## Gallus gallus Paxillin (TGFB1I1) [A0A1D5PGG4]

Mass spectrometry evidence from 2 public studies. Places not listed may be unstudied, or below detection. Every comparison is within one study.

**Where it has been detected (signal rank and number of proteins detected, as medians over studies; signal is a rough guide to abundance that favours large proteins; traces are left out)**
* chondrogenic micromass culture	no. 1800 of 5900 (1 study)

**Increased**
* chondrogenic micromass cultures from chicken embryonic limb bud chondroprogenitor cells | day 15 vs day 1 of chondrogenic culture | 2.6x (n=3)
* chondrogenic micromass cultures from chicken embryonic limb bud chondroprogenitor cells | day 6 vs day 1 of chondrogenic culture | 1.9x (n=3)

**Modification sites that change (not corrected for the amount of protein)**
* S298 phosphorylation (A0A3Q2UAL9): chicken embryos (blastoderm) | cold storage at 16 °C for 1 day vs fresh | 1.6x lower (n=3)
* S298 phosphorylation (A0A3Q2UAL9): chicken embryos (blastoderm) | diapause (cold storage at 16 °C for about a week) vs fresh | 1.7x lower (n=3)
* S298 phosphorylation (A0A3Q2UAL9): chicken embryos (blastoderm) | 4 h incubation at 37.8 °C vs diapause | 1.3x higher (n=3)